**UPP2 (Uridine phosphorylase), Sus scrofa**

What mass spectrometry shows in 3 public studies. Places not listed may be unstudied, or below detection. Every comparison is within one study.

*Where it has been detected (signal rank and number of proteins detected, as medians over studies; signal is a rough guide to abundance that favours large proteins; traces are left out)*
kidney	rank 1000 of 3300 (1 study)
liver	rank 2100 of 5600 (1 study)

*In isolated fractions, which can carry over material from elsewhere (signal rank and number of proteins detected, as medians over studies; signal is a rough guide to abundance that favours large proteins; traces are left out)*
kidney, cytosol	rank 400 of 1600 (1 study)